**Slx4ip (Protein SLX4IP), Mus musculus**

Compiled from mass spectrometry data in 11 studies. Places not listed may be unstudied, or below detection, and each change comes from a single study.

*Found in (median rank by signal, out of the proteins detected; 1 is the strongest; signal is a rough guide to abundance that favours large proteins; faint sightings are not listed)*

B cells; no. 4300 of 7500 (1 study)
embryonic stem cells; no. 4200 of 6400 (1 study)
CD8+ T cells; no. 4400 of 6700 (1 study)

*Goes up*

primary B cells from mouse lymph nodes; activated vs naive: 1.6× (n=3)
B cells purified from lymph nodes of adult C57BL/6 mice; anti-CD40 + IL-4 (40 h) vs naive: 3.1× (n=3)
B cells purified from lymph nodes of adult C57BL/6 mice; anti-IgM + anti-CD40 (40 h) vs naive: 2.1× (n=3)
B cells purified from lymph nodes of adult C57BL/6 mice; anti-IgM + anti-CD40 + IL-4 (40 h) vs naive: 2.5× (n=3)
B cells purified from lymph nodes of adult C57BL/6 mice; anti-IgM + IL-4 (40 h) vs naive: 3.1× (n=3)
RAW264.7-Dox-Cas9 mouse macrophage cells with Cas9 induced by doxycycline; Psmb7 knockout vs ROSA control knockout, both stimulated with LPS: 1.8× (n=3)
sorted male germ cells from mouse testis; early pachytene vs zygotene spermatocytes: 2.2× (n=3)

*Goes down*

membrane fraction of bone marrow cells from INR leukemic mice co-cultured with bone marrow endothelial cells; Compound 27 Elovl1 inhibitor (7 days) vs vehicle: quantified only in 7 d vehicle (n=3)
primary CD4+ T cells from mice transduced with an empty vector; CD3/CD28 activation for 48 h vs non-stimulated, empty vector: 1.5× (n=4)
cultured primary mouse mast cells; IL-4 vs untreated: 1.7× (n=4)
cultured primary mouse mast cells; IgE and IL-4 vs untreated: 1.7× (n=4)
cultured primary mouse mast cells; IgE and IL-33 vs untreated: 3.4× (n=4)
cultured primary mouse mast cells; IL-4 and IL-33 vs untreated: 2.5× (n=4)
cultured primary mouse mast cells; IgE, IL-4 and IL-33 vs untreated: 2.8× (n=4)

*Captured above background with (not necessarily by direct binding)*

immunoprecipitates from brain hemispheres of newborn (P0) mice; anti-MYT1L pull-down vs IgG control, in wild-type mice: quantified only in WT MYT1L IP (n=3)
immunoprecipitates from brain hemispheres of newborn (P0) mice; anti-MYT1L pull-down vs IgG control, in heterozygous Myt1l mutant mice: quantified only in HET MYT1L IP (n=3)
immunoprecipitates from brain hemispheres of newborn (P0) mice; anti-MYT1L pull-down vs IgG control, in homozygous Myt1l mutant mice: quantified only in HOM MYT1L IP (n=3)

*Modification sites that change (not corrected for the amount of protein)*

S268 phosphorylation (Q9D7Y9): Erk1-knockout, Erk2-null mouse embryonic stem cells expressing analogue-sensitive Erk2 Q103A and inducible cRAF-ErT2; 1-NM-PP1 vs DMSO pretreatment, both with 4OHT induction: 1.3× higher (n=3)
S277 phosphorylation (Q9D7Y9): mouse embryonic stem cells grown in SILAC medium; etoposide (0.5 µM, 4 h) vs untreated: 1.7× lower (n=2)